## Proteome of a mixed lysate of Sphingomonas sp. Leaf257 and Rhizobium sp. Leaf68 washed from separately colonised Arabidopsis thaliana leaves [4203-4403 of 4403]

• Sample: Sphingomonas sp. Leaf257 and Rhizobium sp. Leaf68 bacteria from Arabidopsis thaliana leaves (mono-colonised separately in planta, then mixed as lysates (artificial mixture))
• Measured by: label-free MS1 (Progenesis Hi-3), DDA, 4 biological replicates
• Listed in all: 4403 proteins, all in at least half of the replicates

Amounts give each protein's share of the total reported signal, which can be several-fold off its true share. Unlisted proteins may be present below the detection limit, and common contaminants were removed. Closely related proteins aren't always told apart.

Cytochrome P450 (1736231.3.peg.3396) from Rhizobium sp. Leaf68: 0.82 ppm; hypothetical protein (1736231.3.peg.1200) from Rhizobium sp. Leaf68: 0.8 ppm; hypothetical protein (1736309.3.peg.4011) from Sphingomonas sp. Leaf257: 0.79 ppm; Uracil-DNA glycosylase, family 1 (EC 3.2.2.27) (1736231.3.peg.1583) from Rhizobium sp. Leaf68: 0.79 ppm; Transcriptional regulator, MarR family (1736231.3.peg.3211) from Rhizobium sp. Leaf68: 0.79 ppm; CDP-diacylglycerol--serine O-phosphatidyltransferase (EC 2.7.8.8) @ Archaetidylserine synthase (EC 2.7.8.38) (1736231.3.peg.593) from Rhizobium sp. Leaf68: 0.78 ppm; Glycolate dehydrogenase (EC 1.1.99.14), iron-sulfur subunit GlcF (1736231.3.peg.1022) from Rhizobium sp. Leaf68: 0.78 ppm; Periplasmic aromatic aldehyde oxidoreductase, FAD binding subunit YagS (1736231.3.peg.2875) from Rhizobium sp. Leaf68: 0.78 ppm; Integral membrane protein (1736231.3.peg.1552) from Rhizobium sp. Leaf68: 0.78 ppm; FIG00636713: repeated hypothetical protein (1736309.3.peg.1695) from Sphingomonas sp. Leaf257: 0.78 ppm; hypothetical protein (1736231.3.peg.130) from Rhizobium sp. Leaf68: 0.78 ppm; ABC transporter, permease protein 2 (cluster 5, nickel/peptides/opines) (1736231.3.peg.3370) from Rhizobium sp. Leaf68: 0.77 ppm; Aliphatic sulfonate monooxygenase family, FMNH2- or F420-dependent (1736231.3.peg.2738) from Rhizobium sp. Leaf68: 0.77 ppm; Phosphonates utilization ATP-binding protein PhnK (1736231.3.peg.3232) from Rhizobium sp. Leaf68: 0.76 ppm; diguanylate cyclase/phosphodiesterase (GGDEF & EAL domains) with PAS/PAC sensor(s) (1736231.3.peg.1791) from Rhizobium sp. Leaf68: 0.76 ppm; ApaG protein (1736309.3.peg.761) from Sphingomonas sp. Leaf257: 0.76 ppm; hypothetical protein (1736309.3.peg.4261) from Sphingomonas sp. Leaf257: 0.75 ppm; hypothetical protein (1736309.3.peg.3347) from Sphingomonas sp. Leaf257: 0.75 ppm; hypothetical protein (1736309.3.peg.2372) from Sphingomonas sp. Leaf257: 0.75 ppm; Methyl-accepting chemotaxis protein (1736231.3.peg.939) from Rhizobium sp. Leaf68: 0.75 ppm; Cell division protein FtsA (1736231.3.peg.1970) from Rhizobium sp. Leaf68: 0.74 ppm; hypothetical protein (1736309.3.peg.78) from Sphingomonas sp. Leaf257: 0.73 ppm; hypothetical protein (1736309.3.peg.4186) from Sphingomonas sp. Leaf257: 0.73 ppm; RND efflux system, inner membrane transporter (1736231.3.peg.3142) from Rhizobium sp. Leaf68: 0.73 ppm; Acetyltransferase, GNAT family (1736231.3.peg.4122) from Rhizobium sp. Leaf68: 0.71 ppm; hypothetical protein (1736231.3.peg.1303) from Rhizobium sp. Leaf68: 0.71 ppm; Positive regulator of CheA protein activity (CheW) (1736231.3.peg.1985) from Rhizobium sp. Leaf68: 0.7 ppm.
L-serine dehydratase, beta subunit (EC 4.3.1.17) / L-serine dehydratase, alpha subunit (EC 4.3.1.17) (1736231.3.peg.211) from Rhizobium sp. Leaf68: 0.7 ppm; Transcriptional regulator, IclR family (1736231.3.peg.1242) from Rhizobium sp. Leaf68: 0.7 ppm; hypothetical protein (1736231.3.peg.459) from Rhizobium sp. Leaf68: 0.7 ppm; hypothetical protein (1736231.3.peg.2035) from Rhizobium sp. Leaf68: 0.69 ppm; putative membrane protein (1736231.3.peg.1296) from Rhizobium sp. Leaf68: 0.69 ppm; hypothetical protein (1736231.3.peg.4469) from Rhizobium sp. Leaf68: 0.69 ppm; UPF0758 family protein (1736309.3.peg.740) from Sphingomonas sp. Leaf257: 0.68 ppm; Dihydrodipicolinate synthase family protein APECO1_1389 (1736231.3.peg.2962) from Rhizobium sp. Leaf68: 0.68 ppm; Flagellar motor rotation protein MotA (1736231.3.peg.1122) from Rhizobium sp. Leaf68: 0.67 ppm; Multimodular transpeptidase-transglycosylase (EC 2.4.1.129) (EC 3.4.-.-) (1736231.3.peg.3310) from Rhizobium sp. Leaf68: 0.67 ppm; Acetyltransferase (1736231.3.peg.805) from Rhizobium sp. Leaf68: 0.66 ppm; hypothetical protein (1736231.3.peg.713) from Rhizobium sp. Leaf68: 0.66 ppm; Recombination protein RecR (1736231.3.peg.3133) from Rhizobium sp. Leaf68: 0.66 ppm; hypothetical protein (1736231.3.peg.1472) from Rhizobium sp. Leaf68: 0.65 ppm; Zinc-regulated outer membrane receptor (1736309.3.peg.4100) from Sphingomonas sp. Leaf257: 0.64 ppm; Protein with domain similar to flagellar basal-body rod protein FlgF (1736231.3.peg.1086) from Rhizobium sp. Leaf68: 0.63 ppm; hypothetical protein (1736231.3.peg.840) from Rhizobium sp. Leaf68: 0.63 ppm; Uncharacterized domain, not in CDD / GTP cyclohydrolase II (EC 3.5.4.25) (1736231.3.peg.2359) from Rhizobium sp. Leaf68: 0.63 ppm; hypothetical protein (1736231.3.peg.1560) from Rhizobium sp. Leaf68: 0.63 ppm; hypothetical protein (1736309.3.peg.3068) from Sphingomonas sp. Leaf257: 0.63 ppm; Ferrous-iron efflux pump FieF (1736231.3.peg.1764) from Rhizobium sp. Leaf68: 0.63 ppm; Osmosensitive K+ channel histidine kinase KdpD (1736231.3.peg.4492) from Rhizobium sp. Leaf68: 0.62 ppm; Diaminopimelate epimerase (EC 5.1.1.7) (1736231.3.peg.3755) from Rhizobium sp. Leaf68: 0.62 ppm; Methyl-accepting chemotaxis protein (1736231.3.peg.2123) from Rhizobium sp. Leaf68: 0.61 ppm; Dipeptide ABC transporter, permease protein DppC (TC 3.A.1.5.2) (1736231.3.peg.2585) from Rhizobium sp. Leaf68: 0.61 ppm; hypothetical protein (1736231.3.peg.2885) from Rhizobium sp. Leaf68: 0.6 ppm; Conservative hypothetical protein probably involved in hydantoin, pyrimidine utilization (1736231.3.peg.2286) from Rhizobium sp. Leaf68: 0.6 ppm.
Lipopolysaccharide core biosynthesis mannosyltransferase WadC (1736231.3.peg.1870) from Rhizobium sp. Leaf68: 0.6 ppm; hypothetical protein (1736309.3.peg.1701) from Sphingomonas sp. Leaf257: 0.59 ppm; Putative type II restriction enzyme NmeDIP (EC 3.1.21.4) (Endonuclease NmeDIP) (R.NmeDIP) (1736309.3.peg.1197) from Sphingomonas sp. Leaf257: 0.57 ppm; Cystathionine gamma-synthase (EC 2.5.1.48) (1736231.3.peg.2824) from Rhizobium sp. Leaf68: 0.57 ppm; hypothetical protein (1736309.3.peg.1035) from Sphingomonas sp. Leaf257: 0.56 ppm; hypothetical protein (1736309.3.peg.2898) from Sphingomonas sp. Leaf257: 0.55 ppm; Putative acyl-CoA dehydrogenase (1736231.3.peg.3639) from Rhizobium sp. Leaf68: 0.55 ppm; Positive regulator of CheA protein activity (CheW) (1736231.3.peg.2625) from Rhizobium sp. Leaf68: 0.54 ppm; 1736231.3.peg.2311 from Rhizobium sp. Leaf68: 0.54 ppm; hypothetical protein (1736309.3.peg.1961) from Sphingomonas sp. Leaf257: 0.53 ppm; mandelate racemase/muconate lactonizing enzyme family protein (1736231.3.peg.3421) from Rhizobium sp. Leaf68: 0.52 ppm; 3-ketoacyl-CoA thiolase (EC 2.3.1.16) @ Acetyl-CoA acetyltransferase (EC 2.3.1.9) (1736231.3.peg.2702) from Rhizobium sp. Leaf68: 0.51 ppm; Tripartite tricarboxylate transporter TctA family (1736231.3.peg.3185) from Rhizobium sp. Leaf68: 0.51 ppm; Transcriptional regulator, LysR family (1736231.3.peg.3367) from Rhizobium sp. Leaf68: 0.5 ppm; Ferrichrome-iron receptor (1736309.3.peg.2706) from Sphingomonas sp. Leaf257: 0.5 ppm; L,D-transpeptidase (1736231.3.peg.812) from Rhizobium sp. Leaf68: 0.49 ppm; Oxidoreductase, molybdopterin-binding (1736231.3.peg.2277) from Rhizobium sp. Leaf68: 0.49 ppm; Methyl-accepting chemotaxis sensor/transducer protein (1736231.3.peg.2628) from Rhizobium sp. Leaf68: 0.48 ppm; Ribokinase (EC 2.7.1.15) (1736231.3.peg.3281) from Rhizobium sp. Leaf68: 0.48 ppm; Glycerol-3-phosphate regulon repressor GlpR (1736309.3.peg.4259) from Sphingomonas sp. Leaf257: 0.48 ppm; Gluconate dehydratase (EC 4.2.1.39) (1736231.3.peg.2750) from Rhizobium sp. Leaf68: 0.47 ppm; hypothetical protein (1736231.3.peg.1415) from Rhizobium sp. Leaf68: 0.46 ppm; Two-component transcriptional response regulator, LuxR family (1736231.3.peg.4385) from Rhizobium sp. Leaf68: 0.46 ppm; Septum site-determining protein MinD (1736231.3.peg.4171) from Rhizobium sp. Leaf68: 0.45 ppm; hypothetical protein (1736309.3.peg.902) from Sphingomonas sp. Leaf257: 0.45 ppm; NAD(FAD)-utilizing dehydrogenases (1736231.3.peg.4186) from Rhizobium sp. Leaf68: 0.45 ppm; Multimodular transpeptidase-transglycosylase (EC 2.4.1.129) (EC 3.4.-.-) (1736231.3.peg.749) from Rhizobium sp. Leaf68: 0.44 ppm.
Polyketide synthase modules and related proteins (1736231.3.peg.1283) from Rhizobium sp. Leaf68: 0.43 ppm; Xylan 1,4-beta-xylosidase (EC 3.2.1.37) (1736309.3.peg.3384) from Sphingomonas sp. Leaf257: 0.41 ppm; Amidohydrolase (1736231.3.peg.2815) from Rhizobium sp. Leaf68: 0.41 ppm; Methyl-accepting chemotaxis sensor/transducer protein (1736231.3.peg.2840) from Rhizobium sp. Leaf68: 0.41 ppm; hypothetical protein (1736309.3.peg.204) from Sphingomonas sp. Leaf257: 0.41 ppm; Thymidylate synthase (EC 2.1.1.45) (1736231.3.peg.2011) from Rhizobium sp. Leaf68: 0.41 ppm; ABC transporter, ATP-binding protein (cluster 5, nickel/peptides/opines) / ABC transporter, ATP-binding protein (cluster 5, nickel/peptides/opines) (1736231.3.peg.2969) from Rhizobium sp. Leaf68: 0.41 ppm; Biotin synthase (EC 2.8.1.6) (1736309.3.peg.3039) from Sphingomonas sp. Leaf257: 0.4 ppm; hypothetical protein (1736231.3.peg.3394) from Rhizobium sp. Leaf68: 0.4 ppm; Ribonucleotide reductase of class Ib (aerobic), alpha subunit (EC 1.17.4.1) (1736231.3.peg.3493) from Rhizobium sp. Leaf68: 0.39 ppm; Branched-chain alpha-keto acid dehydrogenase, E1 component, alpha subunit (EC 1.2.4.4) (1736231.3.peg.2697) from Rhizobium sp. Leaf68: 0.39 ppm; Type II/IV secretion system ATPase TadZ/CpaE, associated with Flp pilus assembly (1736309.3.peg.2005) from Sphingomonas sp. Leaf257: 0.39 ppm; Transcription-repair coupling factor (1736309.3.peg.3399) from Sphingomonas sp. Leaf257: 0.38 ppm; Heme oxygenase HemO, associated with heme uptake (1736231.3.peg.3390) from Rhizobium sp. Leaf68: 0.38 ppm; Transcriptional regulator, GntR family (1736231.3.peg.3538) from Rhizobium sp. Leaf68: 0.38 ppm; Hydroxymethylpyrimidine ABC transporter, substrate-binding component (1736231.3.peg.609) from Rhizobium sp. Leaf68: 0.37 ppm; Methyl-accepting chemotaxis protein (1736231.3.peg.1721) from Rhizobium sp. Leaf68: 0.37 ppm; COG1896: Predicted hydrolases of HD superfamily (1736231.3.peg.603) from Rhizobium sp. Leaf68: 0.36 ppm; Cytochrome O ubiquinol oxidase subunit III (EC 1.10.3.-) (1736309.3.peg.3046) from Sphingomonas sp. Leaf257: 0.35 ppm; Oligopeptide ABC transporter, permease protein OppB (TC 3.A.1.5.1) (1736231.3.peg.2483) from Rhizobium sp. Leaf68: 0.35 ppm; hypothetical protein (1736231.3.peg.918) from Rhizobium sp. Leaf68: 0.35 ppm; Chromosome (plasmid) partitioning protein ParA (1736231.3.peg.3894) from Rhizobium sp. Leaf68: 0.35 ppm; ATP-dependent DNA helicase UvrD/PcrA (EC 3.6.4.12) (1736231.3.peg.2001) from Rhizobium sp. Leaf68: 0.34 ppm; predicted biotin regulatory protein BioR (GntR family) (1736231.3.peg.865) from Rhizobium sp. Leaf68: 0.34 ppm; Heme-degrading monooxygenase, staphylobilin-producing (EC 1.14.99.48) (1736231.3.peg.1577) from Rhizobium sp. Leaf68: 0.34 ppm; RNA polymerase ECF-type sigma factor (1736231.3.peg.4013) from Rhizobium sp. Leaf68: 0.34 ppm; Serine acetyltransferase (EC 2.3.1.30) (1736231.3.peg.351) from Rhizobium sp. Leaf68: 0.34 ppm.
Chemotaxis regulator - transmits chemoreceptor signals to flagellar motor components CheY (1736231.3.peg.4471) from Rhizobium sp. Leaf68: 0.34 ppm; hypothetical protein (1736309.3.peg.281) from Sphingomonas sp. Leaf257: 0.34 ppm; Zinc ABC transporter, substrate-binding protein ZnuA (1736231.3.peg.881) from Rhizobium sp. Leaf68: 0.33 ppm; Lipoyl synthase (EC 2.8.1.8) (1736231.3.peg.85) from Rhizobium sp. Leaf68: 0.33 ppm; TonB-dependent receptor (1736309.3.peg.2583) from Sphingomonas sp. Leaf257: 0.33 ppm; hypothetical protein (1736309.3.peg.1825) from Sphingomonas sp. Leaf257: 0.33 ppm; 1736231.3.peg.3410 from Rhizobium sp. Leaf68: 0.32 ppm; ABC transporter, substrate-binding protein (cluster 1, maltose/g3p/polyamine/iron) (1736231.3.peg.2232) from Rhizobium sp. Leaf68: 0.31 ppm; hypothetical protein (1736231.3.peg.4344) from Rhizobium sp. Leaf68: 0.31 ppm; Methyl-accepting chemotaxis protein (1736231.3.peg.960) from Rhizobium sp. Leaf68: 0.31 ppm; 5-dehydro-4-deoxyglucarate dehydratase (EC 4.2.1.41) (1736231.3.peg.2963) from Rhizobium sp. Leaf68: 0.31 ppm; Dihydrodipicolinate synthase family (1736231.3.peg.738) from Rhizobium sp. Leaf68: 0.31 ppm; Methyl-accepting chemotaxis sensor/transducer protein (1736231.3.peg.4216) from Rhizobium sp. Leaf68: 0.3 ppm; Na+/proline symporter / Sensor histidine kinase PrlS (1736231.3.peg.1130) from Rhizobium sp. Leaf68: 0.3 ppm; Chromosome (plasmid) partitioning protein ParB (1736309.3.peg.2194) from Sphingomonas sp. Leaf257: 0.3 ppm; Methyl-accepting chemotaxis protein (1736231.3.peg.4634) from Rhizobium sp. Leaf68: 0.29 ppm; Signal transduction histidine kinase CheA (1736231.3.peg.2624) from Rhizobium sp. Leaf68: 0.28 ppm; hypothetical protein (1736309.3.peg.1243) from Sphingomonas sp. Leaf257: 0.28 ppm; Methyl-accepting chemotaxis sensor/transducer protein (1736231.3.peg.3391) from Rhizobium sp. Leaf68: 0.28 ppm; Chloride channel protein (1736231.3.peg.140) from Rhizobium sp. Leaf68: 0.28 ppm; 2-hydroxymuconate tautomerase-like protein (1736309.3.peg.992) from Sphingomonas sp. Leaf257: 0.28 ppm; macromolecule metabolism (1736231.3.peg.3049) from Rhizobium sp. Leaf68: 0.27 ppm; hypothetical protein (1736309.3.peg.2799) from Sphingomonas sp. Leaf257: 0.26 ppm; hypothetical protein (1736309.3.peg.93) from Sphingomonas sp. Leaf257: 0.26 ppm; Transcriptional regulator, GntR family (1736231.3.peg.4221) from Rhizobium sp. Leaf68: 0.26 ppm; ABC transporter, substrate-binding protein (cluster 5, nickel/peptides/opines) (1736231.3.peg.2342) from Rhizobium sp. Leaf68: 0.25 ppm; Flagellar basal-body rod protein FlgB (1736231.3.peg.1069) from Rhizobium sp. Leaf68: 0.25 ppm.
UDP-glucose 4-epimerase (EC 5.1.3.2) (1736231.3.peg.534) from Rhizobium sp. Leaf68: 0.24 ppm; Glycosyl transferase, family 2 (1736231.3.peg.663) from Rhizobium sp. Leaf68: 0.23 ppm; Molybdopterin-guanine dinucleotide biosynthesis protein MobB (1736231.3.peg.2430) from Rhizobium sp. Leaf68: 0.23 ppm; DNA gyrase inhibitor YacG (1736231.3.peg.1087) from Rhizobium sp. Leaf68: 0.23 ppm; Xylan alpha-1,2-glucuronosidase (EC 3.2.1.131) (1736309.3.peg.2534) from Sphingomonas sp. Leaf257: 0.2 ppm; 1736231.3.peg.2796 from Rhizobium sp. Leaf68: 0.2 ppm; Putative esterase (1736231.3.peg.1660) from Rhizobium sp. Leaf68: 0.19 ppm; Mll3560 protein (1736231.3.peg.4377) from Rhizobium sp. Leaf68: 0.19 ppm; gamma-aminobutyric acid ABC transporter, permease protein 2 (1736231.3.peg.1611) from Rhizobium sp. Leaf68: 0.19 ppm; Hybrid sensory histidine kinase (1736231.3.peg.1701) from Rhizobium sp. Leaf68: 0.19 ppm; Uncharacterized MFS-type transporter (1736231.3.peg.3783) from Rhizobium sp. Leaf68: 0.18 ppm; Transcriptional regulator, RpiR family (1736231.3.peg.1915) from Rhizobium sp. Leaf68: 0.18 ppm; hypothetical protein (1736231.3.peg.839) from Rhizobium sp. Leaf68: 0.17 ppm; Gluconokinase (EC 2.7.1.12) / oxidoreductase domain (1736231.3.peg.542) from Rhizobium sp. Leaf68: 0.17 ppm; Glycerol-3-phosphate dehydrogenase (1736231.3.peg.3709) from Rhizobium sp. Leaf68: 0.17 ppm; hypothetical protein (1736231.3.peg.1638) from Rhizobium sp. Leaf68: 0.16 ppm; Precorrin-2 C(20)-methyltransferase (EC 2.1.1.130) (1736231.3.peg.3868) from Rhizobium sp. Leaf68: 0.16 ppm; hypothetical protein (1736309.3.peg.1090) from Sphingomonas sp. Leaf257: 0.16 ppm; Transcriptional regulator Atu4705, LysR family (1736231.3.peg.2432) from Rhizobium sp. Leaf68: 0.15 ppm; hypothetical protein (1736231.3.peg.2055) from Rhizobium sp. Leaf68: 0.14 ppm; Predicted transcriptional regulator of the myo-inositol catabolic operon (1736231.3.peg.3525) from Rhizobium sp. Leaf68: 0.13 ppm; Protein-disulfide isomerase (1736231.3.peg.364) from Rhizobium sp. Leaf68: 0.12 ppm; Cardiolipin synthase (EC 2.7.8.-) phosphatidylethanolamine-utilizing, bacterial type ClsC (1736231.3.peg.358) from Rhizobium sp. Leaf68: 0.12 ppm; Rhodanese domain protein UPF0176, cyanobacterial/alphaproteobacterial subgroup (1736309.3.peg.3096) from Sphingomonas sp. Leaf257: 0.12 ppm; Nitrilotriacetate monooxygenase component A (EC 1.14.13.-) (1736231.3.peg.2016) from Rhizobium sp. Leaf68: 0.11 ppm; hypothetical protein (1736309.3.peg.2286) from Sphingomonas sp. Leaf257: 0.11 ppm; hypothetical protein (1736231.3.peg.4630) from Rhizobium sp. Leaf68: 0.11 ppm.
Homodimeric efflux ABC transporter, ATP-binding/permease protein (1736231.3.peg.1501) from Rhizobium sp. Leaf68: 0.11 ppm; Transcriptional regulator, LysR family (1736231.3.peg.1851) from Rhizobium sp. Leaf68: 0.097 ppm; hypothetical protein (1736231.3.peg.1937) from Rhizobium sp. Leaf68: 0.091 ppm; GTP 3',8-cyclase (EC 4.1.99.22) (1736231.3.peg.2426) from Rhizobium sp. Leaf68: 0.088 ppm; Gll1766 protein (1736231.3.peg.2306) from Rhizobium sp. Leaf68: 0.086 ppm; DNA polymerase-like protein PA0670 (1736309.3.peg.2129) from Sphingomonas sp. Leaf257: 0.082 ppm; hypothetical protein (1736231.3.peg.4112) from Rhizobium sp. Leaf68: 0.08 ppm; hypothetical protein (1736231.3.peg.1862) from Rhizobium sp. Leaf68: 0.079 ppm; hypothetical protein (1736309.3.peg.222) from Sphingomonas sp. Leaf257: 0.074 ppm; hypothetical protein (1736231.3.peg.2508) from Rhizobium sp. Leaf68: 0.073 ppm; Protease HtpX homolog (1736231.3.peg.3891) from Rhizobium sp. Leaf68: 0.07 ppm; vanillate O-demethylase oxygenase subunit (1736231.3.peg.2801) from Rhizobium sp. Leaf68: 0.069 ppm; Putative heme iron utilization protein (1736231.3.peg.1576) from Rhizobium sp. Leaf68: 0.064 ppm; COG0523: Putative GTPases (G3E family) (1736231.3.peg.2381) from Rhizobium sp. Leaf68: 0.063 ppm; hypothetical protein (1736231.3.peg.2385) from Rhizobium sp. Leaf68: 0.056 ppm; FIG00451006: hypothetical protein (1736231.3.peg.3295) from Rhizobium sp. Leaf68: 0.055 ppm; hypothetical protein (1736309.3.peg.2597) from Sphingomonas sp. Leaf257: 0.052 ppm; hypothetical protein (1736309.3.peg.2020) from Sphingomonas sp. Leaf257: 0.052 ppm; hypothetical protein (1736231.3.peg.669) from Rhizobium sp. Leaf68: 0.049 ppm; ABC transporter, substrate-binding protein (cluster 5, nickel/peptides/opines) (1736231.3.peg.4468) from Rhizobium sp. Leaf68: 0.045 ppm; hypothetical protein (1736309.3.peg.3333) from Sphingomonas sp. Leaf257: 0.044 ppm; hypothetical protein (1736309.3.peg.3218) from Sphingomonas sp. Leaf257: 0.043 ppm; hypothetical protein (1736231.3.peg.4058) from Rhizobium sp. Leaf68: 0.041 ppm; hypothetical protein (1736309.3.peg.1824) from Sphingomonas sp. Leaf257: 0.04 ppm; Pole remodelling regulatory diguanylate cyclase (1736231.3.peg.401) from Rhizobium sp. Leaf68: 0.039 ppm; alpha-galactosidase (EC 3.2.1.22) (1736231.3.peg.3486) from Rhizobium sp. Leaf68: 0.036 ppm; Ribosomal-protein-S18p-alanine acetyltransferase (EC 2.3.1.128) (1736231.3.peg.3034) from Rhizobium sp. Leaf68: 0.032 ppm.
Oxidoreductase family protein (1736231.3.peg.2542) from Rhizobium sp. Leaf68: 0.029 ppm; Class D beta-lactamase (EC 3.5.2.6) (1736231.3.peg.690) from Rhizobium sp. Leaf68: 0.025 ppm; hypothetical protein (1736309.3.peg.2269) from Sphingomonas sp. Leaf257: 0.025 ppm; D-Lactate dehydrogenase, cytochrome c-dependent (EC 1.1.2.4) (1736231.3.peg.3965) from Rhizobium sp. Leaf68: 0.019 ppm; Endonuclease III (EC 4.2.99.18) (1736309.3.peg.687) from Sphingomonas sp. Leaf257: 0.018 ppm; 2'-5' RNA ligase (1736231.3.peg.3736) from Rhizobium sp. Leaf68: 0.016 ppm; hypothetical protein (1736231.3.peg.848) from Rhizobium sp. Leaf68: 0.012 ppm; Transcriptional regulator, GntR family (1736231.3.peg.3886) from Rhizobium sp. Leaf68: 0.007 ppm; 1736231.3.peg.1278 from Rhizobium sp. Leaf68: 0.0063 ppm; TRAP dicarboxylate transporter, DctM subunit, unknown substrate 6 (1736231.3.peg.1315) from Rhizobium sp. Leaf68: 0.0028 ppm; Aldehyde dehydrogenase (EC 1.2.1.3) (1736309.3.peg.1146) from Sphingomonas sp. Leaf257: 0.002 ppm; FIG022160: hypothetical toxin (1736231.3.peg.1574) from Rhizobium sp. Leaf68: 0.0014 ppm.